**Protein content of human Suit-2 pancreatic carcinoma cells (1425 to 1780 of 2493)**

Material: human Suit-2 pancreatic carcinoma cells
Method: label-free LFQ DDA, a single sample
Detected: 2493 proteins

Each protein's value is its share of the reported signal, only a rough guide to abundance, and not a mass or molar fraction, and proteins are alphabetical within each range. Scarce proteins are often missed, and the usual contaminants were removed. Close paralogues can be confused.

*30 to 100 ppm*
ABHD14B
ACAA1
ACADSB
ACBD3
ACSL4
ACSL5
ADAM9
ADGRE5
AFG3L2
AKR7A2
ALDOC
API5
APLP2
ARF5
ASMTL
ASPSCR1
ASS1
ATP1B1
ATP5ME
ATP5MG
ATP6V1B2
BCAS2
BOP1
BTF3L4
CAB39
CALD1
CARM1
CARS1
CASP3
CBFB
CBS
CBX1
CCAR1
CCDC124
CCDC86
CCNB1
CDC42BPB
CELF1
CENPV
CEP170
CFL2
CHERP
CHLSN
CHMP5
CHTOP
CISD2
CKS1B
CLNS1A
CLPB
CLPP
CLPTM1
COASY
COMT
COPS2
COPS4
COX20
CRK
CRKL
CSRP1
CSTF1
CTBP2
CTNNBL1
CTSA
CTSZ
CUL1
CYP2S1
CZIB
DAD1
DAP3
DDX10
DDX27
DDX50
DHFR
DHX30
DHX36
DNAAF5
DNAJA3
DNPH1
DPP9
DYNC1LI2
ECHDC1
ECPAS
EIF1AD
EIF4A2
ELOVL1
ELP1
ENOPH1
ENSA
EPS8
FAF1
FAM162A
FIS1
FKBP2
FLOT2
FLYWCH2
FTSJ3
GALNT7
GAR1
GIPC1
GMPR2
GNAI1
GNG12
GNL3
GNPDA1
GNS
GOLIM4
GORASP2
GPKOW
GRB2
GRWD1
GTF2F2
GUK1
GYG1
HBS1L
HDAC2
HDHD5
HEATR1
HEXIM1
HGS
HIBADH
HM13
HMOX2
HNRNPLL
HSBP1
HSPBP1
IDH3B
IFI35
IGF2R
IK
IKBIP
IMPA1
ISG15
ISYNA1
IVD
KGD4
KIF13B
KIF23
KIF4A/KIF4B
KIFBP
KPNA1
LACTB2
LAMTOR1
LANCL1
LGALS3BP
LSM4
MACROD1
MET
MIPEP
MMS19
MOB1A
MOV10
MRPL1
MRPL11
MRPL15
MRPL28
MRPS18B
MRPS2
MRPS27
MRPS35
MRPS6
MRPS7
MRTO4
MTA2
MTHFD2
MYCBP
MYL1/MYL3
MYO18A
MYO1B
NCAPG
NCAPH
NDUFA6
NDUFA9
NDUFB9
NDUFV2
NECAP2
NHP2
NIPSNAP1
NLE1
NMI
NOC2L
NOL3
NOP16
NPLOC4
NT5C2
NT5C3A
NUCB2
NUP153
NUP214
NUP35
NUP62
NUP88
OCIAD1
OSBP
P3H1
PAIP1
PBK
PCYOX1
PDCD10
PDE12
PDHX
PDLIM5
PDS5A
PEPD
PES1
PFDN4
PGRMC2
PITPNB
PLAA
PLAU
PLCG1
PLOD1
PLPBP
PLRG1
PLXNB2
PML
PMM2
POGLUT3
POLD2
POLR1G
POLR2B
POLR2E
POR
PPP1CC
PPP1R18
PPP1R7
PPP2R5D
PPP5C
PPP6C
PPT1
PQBP1
PREP
PREPL
PRKAA1
PRKAR1A
PRKCA
PRKCI
PROCR
PRPF3
PRPF40A
PRRC2A
PSMG1
PTCD1
PTCD3
PTGR1
PTP4A2
PTPN1
PYCR3
PYM1
RAB21
RAD21
RALA
RBMS2
RECQL
RFC2
RFC3
RFC4
RHEB
RNPS1
RO60
RPA3
RPF2
RPL7L1
RPRD1B
RPS6KA1
RRP1B
RSF1
RTRAF
RUFY1
SAMM50
SCD
SEC23IP
SEC62
SEC63
SEPTIN10
SEPTIN8
SF3B4
SF3B6
SFXN3
SH3GL1
SHMT1
SLC38A2
SLC38A4
SMAP
SMARCC2
SMNDC1
SNRPG/SNRPGP15
SNX1
SNX12
SPCS2
SPTBN2
SQOR
SRP68
SRSF10
SRSF5
SSR1
STT3B
STX7
SUGP2
SUMF2
SWAP70
TACO1
TATDN1
TBCB
TBCD
TBL1XR1
TBL2
TBRG4
THUMPD1
THYN1
TIMM10
TIMM44
TIMM50
TIMM8B
TIPRL
TM9SF4
TMA7
TMED2
TMEM205
TMEM33
TMX2
TOR1AIP2
TPD52
TPP1
TPX2
TRA2A
TRIP13
TRMT10C
TSFM
TSPAN8
TSR1
TUBG1/TUBG2
UAP1
UBE2S
UBLCP1
UBQLN2
UCHL5
UCK2
UFD1
UQCR10
UQCRFS1/UQCRFS1P1
USP9X
UTP18
VPS4B
VRK1
WDR12
WDR4
WDR5
WDR82
XPO5
XPOT
YES1
YKT6
ZC3H11A
ZC3H14
ZFR
ZMPSTE24